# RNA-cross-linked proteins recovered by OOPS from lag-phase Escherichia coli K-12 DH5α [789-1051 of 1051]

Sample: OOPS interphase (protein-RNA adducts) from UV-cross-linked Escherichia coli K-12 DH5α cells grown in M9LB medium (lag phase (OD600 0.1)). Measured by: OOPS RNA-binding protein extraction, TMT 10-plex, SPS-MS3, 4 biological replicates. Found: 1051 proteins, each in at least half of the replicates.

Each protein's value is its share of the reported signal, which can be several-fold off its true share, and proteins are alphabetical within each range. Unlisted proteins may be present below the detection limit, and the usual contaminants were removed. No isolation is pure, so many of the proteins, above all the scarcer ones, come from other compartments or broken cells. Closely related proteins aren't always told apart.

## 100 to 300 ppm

| gene | protein | annotated in |
| --- | --- | --- |
| acuI | Probable acrylyl-CoA reductase AcuI | cytoplasm |
| alr | Alanine racemase, biosynthetic |  |
| argR | Arginine repressor | cytoplasm |
| aroB | 3-dehydroquinate synthase | cytoplasm |
| aspA | Aspartate ammonia-lyase |  |
| atpH | ATP synthase subunit delta | cell inner membrane |
| dam | DNA adenine methylase |  |
| dapE | Succinyl-diaminopimelate desuccinylase |  |
| dcrB | Inner membrane lipoprotein DcrB | cell membrane |
| dcyD | D-cysteine desulfhydrase |  |
| deoA | Thymidine phosphorylase |  |
| dhaL | PEP-dependent dihydroxyacetone kinase, ADP-binding subunit DhaL | cytoplasm |
| elaB | Protein ElaB | cell inner membrane |
| elbB | Glyoxalase ElbB |  |
| entF | Enterobactin synthase component F | cytoplasm |
| fadL | Long-chain fatty acid transport protein | cell outer membrane |
| fepA | Ferrienterobactin receptor | cell outer membrane |
| fnr | Fumarate and nitrate reduction regulatory protein | cytoplasm |
| ftnA | Bacterial non-heme ferritin | cytoplasm |
| glgP | Glycogen phosphorylase |  |
| gpsA | Glycerol-3-phosphate dehydrogenase [NAD(P)+] | cytoplasm |
| gsiB | Glutathione-binding protein GsiB | periplasm |
| hpt | Hypoxanthine phosphoribosyltransferase | cytoplasm |
| hupB | DNA-binding protein HU-beta |  |
| intA | Prophage integrase IntA |  |
| ldhA | D-lactate dehydrogenase |  |
| lipB | Octanoyltransferase | cytoplasm |
| lpxD | UDP-3-O-(3-hydroxymyristoyl)glucosamine N-acyltransferase |  |
| mpl | UDP-N-acetylmuramate--L-alanyl-gamma-D-glutamyl-meso-2,6-diaminoheptandioate ligase | secreted |
| mrcA | Penicillin-binding protein 1A | cell inner membrane |
| msrA | Peptide methionine sulfoxide reductase MsrA |  |
| murC | UDP-N-acetylmuramate--L-alanine ligase | cytoplasm |
| nagB | Glucosamine-6-phosphate deaminase |  |
| nagZ | Beta-hexosaminidase | cytoplasm |
| narL | Nitrate/nitrite response regulator protein NarL |  |
| nth | Endonuclease III |  |
| nuoE | NADH-quinone oxidoreductase subunit E |  |
| ppx | Exopolyphosphatase | cell membrane |
| pyrD | Dihydroorotate dehydrogenase (quinone) | cell membrane |
| queF | NADPH-dependent 7-cyano-7-deazaguanine reductase | cytoplasm |
| rdgB | dITP/XTP pyrophosphatase |  |
| recJ | Single-stranded-DNA-specific exonuclease RecJ |  |
| ribF | Bifunctional riboflavin kinase/FMN adenylyltransferase |  |
| rmf | Ribosome modulation factor | cytoplasm |
| rna | Ribonuclease I | periplasm and cytoplasm |
| rnd | Ribonuclease D | cytoplasm |
| rph | Truncated inactive ribonuclease PH |  |
| secE | Protein translocase subunit SecE | cell inner membrane |
| selU | tRNA 2-selenouridine synthase |  |
| serB | Phosphoserine phosphatase |  |
| sohB | Probable protease SohB | cell inner membrane |
| tesB | Acyl-CoA thioesterase 2 |  |
| udk | Uridine kinase | cytoplasm |
| ybaY | Uncharacterized lipoprotein YbaY | cell membrane |
| ycbB | Probable L,D-transpeptidase YcbB | membrane |
| ydjA | Putative NAD(P)H nitroreductase YdjA |  |
| yfaY | NMN amidohydrolase-like protein YfaY |  |
| yghU | Disulfide-bond oxidoreductase YghU |  |
| yicH | AsmA family protein YicH | cell inner membrane |
| yjdC | HTH-type transcriptional regulator YjdC |  |
| ynfB | UPF0482 protein YnfB |  |

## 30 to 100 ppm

| gene | description |
| --- | --- |
| adhP | Alcohol dehydrogenase, propanol-preferring |
| aldB | Aldehyde dehydrogenase B |
| alsB | D-allose-binding periplasmic protein |
| appY | HTH-type transcriptional regulator AppY |
| argA | Amino-acid acetyltransferase |
| argI | Ornithine carbamoyltransferase subunit I |
| argT | Lysine/arginine/ornithine-binding periplasmic protein |
| asnC | Regulatory protein AsnC |
| bfr | Bacterioferritin |
| bglX | Periplasmic beta-glucosidase |
| bisC | Biotin sulfoxide reductase |
| cdd | Cytidine deaminase |
| chaB | Putative cation transport regulator ChaB |
| clpP | ATP-dependent Clp protease proteolytic subunit |
| copA | Copper-exporting P-type ATPase |
| curA | NADPH-dependent curcumin reductase |
| cyaA | Adenylate cyclase |
| cysE | Serine acetyltransferase |
| cysG | Siroheme synthase |
| cysM | Cysteine synthase B |
| cysQ | 3'(2'),5'-bisphosphate nucleotidase CysQ |
| dcd | dCTP deaminase |
| dcm | DNA-cytosine methyltransferase |
| dgoR | Galactonate operon transcriptional repressor |
| dmlA | D-malate dehydrogenase [decarboxylating] |
| dnaG | DNA primase |
| dnaX | DNA polymerase III subunit tau |
| dut | Deoxyuridine 5'-triphosphate nucleotidohydrolase |
| epmB | L-lysine 2,3-aminomutase |
| eptC | Phosphoethanolamine transferase EptC |
| erpA | Iron-sulfur cluster insertion protein ErpA |
| fabY | Probable acyltransferase FabY |
| fdoH | Formate dehydrogenase-O iron-sulfur subunit |
| fdx | 2Fe-2S ferredoxin |
| feoB | Fe(2+) transporter FeoB |
| fiu | Catecholate siderophore receptor Fiu |
| folC | Dihydrofolate synthase/folylpolyglutamate synthase |
| fpr | Flavodoxin/ferredoxin--NADP reductase |
| frdA | Fumarate reductase flavoprotein subunit |
| ftsE | Cell division ATP-binding protein FtsE |
| ftsI | Peptidoglycan D,D-transpeptidase FtsI |
| ftsK | DNA translocase FtsK |
| gcvH | Glycine cleavage system H protein |
| ghrA | Glyoxylate/hydroxypyruvate reductase A |
| ghxP | Guanine/hypoxanthine permease GhxP |
| glgB | 1,4-alpha-glucan branching enzyme GlgB |
| gloB | Hydroxyacylglutathione hydrolase GloB |
| gloC | Hydroxyacylglutathione hydrolase GloC |
| glpR | Glycerol-3-phosphate regulon repressor |
| gltI | Glutamate/aspartate import solute-binding protein |
| gpmB | Probable phosphoglycerate mutase GpmB |
| gpr | L-glyceraldehyde 3-phosphate reductase |
| gpt | Xanthine-guanine phosphoribosyltransferase |
| hpf | Ribosome hibernation promoting factor |
| hslV | ATP-dependent protease subunit HslV |
| iclR | Transcriptional repressor IclR |
| kdsB | 3-deoxy-manno-octulosonate cytidylyltransferase |
| lolA | Outer-membrane lipoprotein carrier protein |
| lolB | Outer-membrane lipoprotein LolB |
| lpoB | Penicillin-binding protein activator LpoB |
| ltaE | Low specificity L-threonine aldolase |
| mdtF | Multidrug resistance protein MdtF |
| menI | 1,4-dihydroxy-2-naphthoyl-CoA hydrolase |
| mepS | Murein DD-endopeptidase MepS/Murein LD-carboxypeptidase |
| metAS | Homoserine O-succinyltransferase |
| metC | Cystathionine beta-lyase MetC |
| minC | Septum site-determining protein MinC |
| minE | Cell division topological specificity factor |
| mipA | MltA-interacting protein |
| mnmE | tRNA modification GTPase MnmE |
| msrB | Peptide methionine sulfoxide reductase MsrB |
| msrC | Free methionine-R-sulfoxide reductase |
| msyB | Acidic protein MsyB |
| mtnN | 5'-methylthioadenosine/S-adenosylhomocysteine nucleosidase |
| mukF | Chromosome partition protein MukF |
| murI | Glutamate racemase |
| mutM | Formamidopyrimidine-DNA glycosylase |
| nadC | Nicotinate-nucleotide pyrophosphorylase [carboxylating] |
| nagA | N-acetylglucosamine-6-phosphate deacetylase |
| nei | Endonuclease 8 |
| nfsA | Oxygen-insensitive NADPH nitroreductase |
| nlpD | Murein hydrolase activator NlpD |
| nnr | Bifunctional NAD(P)H-hydrate repair enzyme Nnr |
| nuoA | NADH-quinone oxidoreductase subunit A |
| nuoI | NADH-quinone oxidoreductase subunit I |
| osmE | Osmotically-inducible putative lipoprotein OsmE |
| otsB | Trehalose-6-phosphate phosphatase |
| oxyR | DNA-binding transcriptional dual regulator OxyR |
| plsB | Glycerol-3-phosphate acyltransferase |
| potA | Spermidine/putrescine import ATP-binding protein PotA |
| ppnN | Pyrimidine/purine nucleotide 5'-monophosphate nucleosidase |
| prmB | Ribosomal protein uL3 glutamine methyltransferase |
| proC | Pyrroline-5-carboxylate reductase |
| psiF | Phosphate starvation-inducible protein PsiF |
| pstS | Phosphate-binding protein PstS |
| pyrB | Aspartate carbamoyltransferase catalytic subunit |
| pyrE | Orotate phosphoribosyltransferase |
| pyrI | Aspartate carbamoyltransferase regulatory chain |
| radA | DNA repair protein RadA |
| rarA | Replication-associated recombination protein A |
| rbsK | Ribokinase |
| rdsA | Ribosomal RNA dihydrouridine synthase |
| ribB | 3,4-dihydroxy-2-butanone 4-phosphate synthase |
| ribD | Riboflavin biosynthesis protein RibD |
| rimJ | [Ribosomal protein uS5]-alanine N-acetyltransferase |
| rimM | Ribosome maturation factor RimM |
| rnt | Ribonuclease T |
| rob | Right origin-binding protein |
| rodZ | Cytoskeleton protein RodZ |
| rpoH | RNA polymerase sigma factor RpoH |
| rppH | RNA pyrophosphohydrolase |
| secG | Protein-export membrane protein SecG |
| seqA | Negative modulator of initiation of replication |
| slyA | Transcriptional regulator SlyA |
| sodC | Superoxide dismutase [Cu-Zn] |
| sseA | 3-mercaptopyruvate sulfurtransferase |
| sufC | Probable ATP-dependent transporter SufC |
| sufD | Iron-sulfur cluster assembly protein SufD |
| trpE | Anthranilate synthase component 1 |
| truC | tRNA pseudouridine synthase C |
| tsaC | Threonylcarbamoyl-AMP synthase |
| tus | DNA replication terminus site-binding protein |
| ubiI | 2-octaprenylphenol hydroxylase |
| ung | Uracil-DNA glycosylase |
| ushA | Protein UshA |
| uspA | Universal stress protein A |
| uspF | Universal stress protein F |
| uvrY | Response regulator UvrY |
| wbbI | Beta-1,6-galactofuranosyltransferase WbbI |
| wbbJ | Putative lipopolysaccharide biosynthesis O-acetyl transferase WbbJ |
| xerC | Tyrosine recombinase XerC |
| yadG | Uncharacterized ABC transporter ATP-binding protein YadG |
| yafD | UPF0294 protein YafD |
| yafK | Putative L,D-transpeptidase YafK |
| yaiL | Uncharacterized protein YaiL |
| yajL | Protein/nucleic acid deglycase 3 |
| ybhC | Putative acyl-CoA thioester hydrolase YbhC |
| yccU | Uncharacterized protein YccU |
| yceH | UPF0502 protein YceH |
| yciH | Uncharacterized protein YciH |
| yciK | Uncharacterized oxidoreductase YciK |
| yciO | Uncharacterized protein YciO |
| yciW | Uncharacterized protein YciW |
| ycjX | Ras-like GTPase YcjX |
| ydcF | Protein YdcF |
| ydcY | Uncharacterized protein YdcY |
| ydhF | Oxidoreductase YdhF |
| ydhQ | Protein YdhQ |
| ydhS | Uncharacterized protein YdhS |
| yeaD | Putative glucose-6-phosphate 1-epimerase |
| yeaH | UPF0229 protein YeaH |
| yeaO | Uncharacterized protein YeaO |
| yecM | Protein YecM |
| yedP | Mannosyl-3-phosphoglycerate phosphatase |
| yehS | Uncharacterized protein YehS |
| yehZ | Glycine betaine-binding protein YehZ |
| yejK | Nucleoid-associated protein YejK |
| yfeX | Dye-decolorizing peroxidase YfeX |
| ygiB | UPF0441 protein YgiB |
| yheO | Uncharacterized protein YheO |
| yhiI | Uncharacterized protein YhiI |
| yhjD | Inner membrane protein YhjD |
| yhjG | AsmA family protein YhjG |
| yiaF | Uncharacterized protein YiaF |
| yidA | Sugar phosphatase YidA |
| yidR | Uncharacterized protein YidR |
| yigB | 5-amino-6-(5-phospho-D-ribitylamino)uracil phosphatase YigB |
| yiiS | UPF0381 protein YiiS |
| yjjV | Uncharacterized metal-dependent hydrolase YjjV |
| yniA | Probable ketoamine kinase YniA |
| yqhD | NADPH-dependent aldehyde reductase YqhD |
| yrdD | Uncharacterized protein YrdD |
| ytfP | Gamma-glutamylcyclotransferase family protein YtfP |
| zur | Zinc uptake regulation protein |

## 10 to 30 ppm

| symbol | description | annotated in |
| --- | --- | --- |
| ansA | L-asparaginase 1 | cytoplasm |
| argB | Acetylglutamate kinase | cytoplasm |
| azoR | FMN-dependent NADH:quinone oxidoreductase |  |
| cobB | NAD-dependent protein deacylase | cytoplasm |
| corA | Magnesium transport protein CorA | cell inner membrane |
| fbp | Fructose-1,6-bisphosphatase class 1 | cytoplasm |
| glgC | Glucose-1-phosphate adenylyltransferase |  |
| hyaA | Hydrogenase-1 small chain | cell inner membrane |
| iscR | HTH-type transcriptional regulator IscR |  |
| lhr | Lhr helicase/uracil glycosylase |  |
| maeA | NAD-dependent malic enzyme |  |
| metN | Methionine import ATP-binding protein MetN | cell inner membrane |
| mltD | Membrane-bound lytic murein transglycosylase D | cell membrane |
| mscK | Mechanosensitive channel MscK | cell inner membrane |
| mtlA | PTS system mannitol-specific EIICBA component | cell inner membrane |
| mutY | Adenine DNA glycosylase |  |
| narG | Respiratory nitrate reductase 1 alpha chain | cell membrane |
| nudC | NAD-capped RNA hydrolase NudC |  |
| phrB | Deoxyribodipyrimidine photo-lyase |  |
| pxpC | 5-oxoprolinase subunit C |  |
| pyrH | Uridylate kinase | cytoplasm |
| rep | ATP-dependent DNA helicase Rep |  |
| rfbC | dTDP-4-dehydrorhamnose 3,5-epimerase |  |
| trkA | Trk system potassium uptake protein TrkA | cell inner membrane |
| ybhG | UPF0194 membrane protein YbhG | periplasm |
| yhhX | Uncharacterized oxidoreductase YhhX |  |

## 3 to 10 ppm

| gene | protein |
| --- | --- |
| fumB | Fumarate hydratase class I, anaerobic |
| rpoZ | DNA-directed RNA polymerase subunit omega |